== Trypanosoma cruzi NADP-dependent alcohol hydrogenase, putative (Tc00.1047053504425.60) ==

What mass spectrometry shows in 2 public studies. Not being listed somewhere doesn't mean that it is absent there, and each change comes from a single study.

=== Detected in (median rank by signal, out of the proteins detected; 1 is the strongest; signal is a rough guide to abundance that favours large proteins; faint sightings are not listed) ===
  cultured cells  no. 65 of 1900 (1 study)
  epimastigotes  no. 220 of 7500 (1 study)
  trypomastigotes  no. 420 of 3400 (1 study)
  cultured cells  no. 510 of 1900 (1 study)
  amastigotes  no. 2300 of 4700 (1 study)

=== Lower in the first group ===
  Trypanosoma cruzi CL Brener parasites | amastigote vs epimastigote stage | 18x (n=8)